**Small molecules in plasma of male Cre-negative controls from a liver-specific GHR knockout line (negative-mode LC-MS)**

Young adult male mice were fasted for 4 hours before blood was collected for plasma. They are Cre-negative controls from a line in which the growth hormone receptor is deleted only in the liver, which removes most circulating IGF-1. Negative-mode reversed-phase LC-MS detects mainly free fatty acids, organic acids and bile acids.

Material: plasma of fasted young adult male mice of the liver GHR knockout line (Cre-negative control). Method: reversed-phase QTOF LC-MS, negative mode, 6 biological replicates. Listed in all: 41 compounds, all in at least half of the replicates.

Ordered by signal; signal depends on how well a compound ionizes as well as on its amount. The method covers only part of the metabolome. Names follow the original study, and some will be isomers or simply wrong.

- Palmitic acid
- Linoleic acid
- Docosahexaenoic acid
- Palmitoleic acid
- Stearic acid
- Phenylalanine
- Succinic acid
- Uric acid
- Hyodeoxycholic acid
- alpha-Linolenic acid
- Thymidine
- Uridine
- 3-Hydroxy-3-methylglutaric acid
- Leucine
- Pantothenic acid
- LPE 18:0
- Heptadecanoic acid
- N-Acetylphenylalanine
- Cholic acid
- 4-Pyridoxic acid
- Benzoic acid
- Ursodiol
- Oxalic acid
- Taurine
- Glutaric acid
- Adipic acid
- Glutamine
- Deoxyuridine
- Histidine
- Glutathione disulfide
- Sebacic acid
- Behenic acid
- Lysine
- Kynurenic acid
- dUMP
- Xanthurenic acid
- Hexacosanoic acid
- S-Adenosylhomocysteine
- Aspartic acid
- Tricosanoic acid
- Glycocholic acid

Free fatty acids give the largest signals, with palmitic, linoleic and docosahexaenoic acid at the top. Hyodeoxycholic acid ranks higher than cholic acid. Hyodeoxycholic acid is a 6α-hydroxylated bile acid that is characteristic of pigs; in mice it is formed in smaller amounts by gut bacteria.